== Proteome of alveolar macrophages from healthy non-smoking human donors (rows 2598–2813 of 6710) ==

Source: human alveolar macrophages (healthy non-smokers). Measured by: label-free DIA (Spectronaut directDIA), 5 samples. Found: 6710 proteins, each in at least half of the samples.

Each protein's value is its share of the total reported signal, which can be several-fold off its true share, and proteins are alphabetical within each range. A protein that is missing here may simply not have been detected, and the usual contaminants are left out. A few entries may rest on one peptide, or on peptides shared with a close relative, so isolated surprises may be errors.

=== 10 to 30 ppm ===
AARS2 [Q5JTZ9]
ABCC3 [O15438]
ABCF2 [Q9UG63]
ABHD15 [Q6UXT9]
ACOT7 [O00154]
ACTR10 [Q9NZ32]
AGL [P35573]
AGPAT4 [Q9NRZ5]
ALAD [P13716]
ALCAM [Q13740]
ALG11 [Q2TAA5]
ALOX15 [P16050]
AP1S1 [P61966]
AP3M2 [P53677]
ARFGAP2 [Q8N6H7]
ARHGEF11 [O15085]
ARMC8 [Q8IUR7]
ARPIN [Q7Z6K5]
ARSA [P15289]
ATP6V0D2 [Q8N8Y2]
ATPAF2 [Q8N5M1]
AUH [Q13825]
BAK1 [Q16611]
BCAS2 [O75934]
BCKDHB [P21953]
BCS1L [Q9Y276]
BLOC1S1 [P78537]
BLTP2 [Q14667]
BMP2K [Q9NSY1]
BNIP2 [Q12982]
BPNT2 [Q9NX62]
C1QC [P02747]
C8orf82 [Q6P1X6]
CARD9 [Q9H257]
CASP10 [Q92851]
CBR4 [Q8N4T8]
CCDC88B [A6NC98]
CCDC90B [Q9GZT6]
CD2AP [Q9Y5K6]
CD46 [P15529]
CDK11B/CDK11A [P21127]
CDK5 [Q00535]
CERS2 [Q96G23]
CHCHD6 [Q9BRQ6]
CHMP3 [Q9Y3E7]
CHMP5 [Q9NZZ3]
CMC1 [Q7Z7K0]
CMTM6 [Q9NX76]
COA6 [Q5JTJ3]
COMMD4 [Q9H0A8]
COPS3 [Q9UNS2]
COX20 [Q5RI15]
CPSF3 [Q9UKF6]
CPSF7 [Q8N684]
CTNNA1 [P35221]
CTNNBL1 [Q8WYA6]
CUL1 [Q13616]
CUL5 [Q93034]
CUX1 [Q13948]
DBR1 [Q9UK59]
DIPK2A [Q8NDZ4]
DMAC2L [Q99766]
DNAJB6 [O75190]
DNAJC10 [Q8IXB1]
DRG1 [Q9Y295]
DUSP23 [Q9BVJ7]
EDF1 [O60869]
EIF1AY [O14602]
EIF4E [P06730]
ELOC [Q15369]
EMC10 [Q5UCC4]
EMC4 [Q5J8M3]
EMILIN2 [Q9BXX0]
EXOC6B [Q9Y2D4]
FABP3 [P05413]
FNDC3B [Q53EP0]
GALNT1 [Q10472]
GALNT7 [Q86SF2]
GBP3 [Q9H0R5]
GFUS [Q13630]
GLTP [Q9NZD2]
GOLT1B [Q9Y3E0]
GSTZ1 [O43708]
GUK1 [Q16774]
HDAC2 [Q92769]
HDDC2 [Q7Z4H3]
HDGFL2 [Q7Z4V5]
HDHD2 [Q9H0R4]
HEBP2 [Q9Y5Z4]
HLA-E [P13747]
HLA-F [P30511]
HMGN4 [O00479]
HOOK3 [Q86VS8]
IBA57 [Q5T440]
IGKV3-20 [P01619]
IK [Q13123]
ITIH4 [Q14624]
JAGN1 [Q8N5M9]
JCHAIN [P01591]
LCMT1 [Q9UIC8]
LSM6 [P62312]
LSM8 [O95777]
MARCHF5 [Q9NX47]
MCEE [Q96PE7]
MCM6 [Q14566]
MFN1 [Q8IWA4]
MIOS [Q9NXC5]
MIX23 [Q4VC31]
MMAB [Q96EY8]
MOB1A [Q9H8S9]
MOB4 [Q9Y3A3]
MRPL13 [Q9BYD1]
MRPL15 [Q9P015]
MRPL21 [Q7Z2W9]
MRPL23 [Q16540]
MRPL41 [Q8IXM3]
MRPL9 [Q9BYD2]
MRPS15 [P82914]
MRRF [Q96E11]
NAIP [Q13075]
NAP1L4 [Q99733]
NCOA5 [Q9HCD5]
NDRG1 [Q92597]
NDUFAF3 [Q9BU61]
NPEPL1 [Q8NDH3]
NRM [Q8IXM6]
NUCB2 [P80303]
NUDT5 [Q9UKK9]
OSBPL9 [Q96SU4]
OXNAD1 [Q96HP4]
PAIP1 [Q9H074]
PBDC1 [Q9BVG4]
PCM1 [Q15154]
PDCD11 [Q14690]
PELP1 [Q8IZL8]
PEX19 [P40855]
PEX3 [P56589]
PFDN6 [O15212]
PHPT1 [Q9NRX4]
PIP4K2C [Q8TBX8]
PIP4P1 [Q86T03]
PKN1 [Q16512]
PLA2G4A [P47712]
PLXDC2 [Q6UX71]
PNPLA8 [Q9NP80]
PPIG [Q13427]
PPM1B [O75688]
PPP4C [P60510]
PRKAR2B [P31323]
PRKRA [O75569]
PRPF3 [O43395]
PSEN1 [P49768]
PSMD10 [O75832]
PTMS [P20962]
RAB7B [Q96AH8]
RAD23A [P54725]
RALGAPB [Q86X10]
RARS2 [Q5T160]
RCN2 [Q14257]
REL [Q04864]
RELA [Q04206]
RFTN1 [Q14699]
RIPK3 [Q9Y572]
RMDN2 [Q96LZ7]
ROMO1 [P60602]
RPS29 [P62273]
RTN2 [O75298]
RTN4IP1 [Q8WWV3]
S100A13 [Q99584]
SDHD [O14521]
SEC24A [O95486]
SEC24D [O94855]
SEPHS1 [P49903]
SERPINB2 [P05120]
SF3A2 [Q15428]
SF3B6 [Q9Y3B4]
SH3GLB2 [Q9NR46]
SKIC2 [Q15477]
SLTM [Q9NWH9]
SMARCD2 [Q92925]
SPART [Q8N0X7]
SPINT1 [O43278]
SQSTM1 [Q13501]
SRSF11 [Q05519]
STAG2 [Q8N3U4]
STAM [Q92783]
STAU1 [O95793]
STK26 [Q9P289]
SUPV3L1 [Q8IYB8]
SYAP1 [Q96A49]
SYNRG [Q9UMZ2]
THOC5 [Q13769]
TIGAR [Q9NQ88]
TLN2 [Q9Y4G6]
TMEM245 [Q9H330]
TMLHE [Q9NVH6]
TP53I3 [Q53FA7]
TRAPPC5 [Q8IUR0]
TTC1 [Q99614]
TTC39B [Q5VTQ0]
TTLL12 [Q14166]
TUT7 [Q5VYS8]
TXLNA [P40222]
UBE2K [P61086]
UBE2L6 [O14933]
UBE3A [Q05086]
UBQLN1 [Q9UMX0]
UBXN1 [Q04323]
USP24 [Q9UPU5]
VPS50 [Q96JG6]
VRK2 [Q86Y07]
WDR44 [Q5JSH3]
WDR82 [Q6UXN9]
WFS1 [O76024]
YLPM1 [P49750]
ZZEF1 [O43149]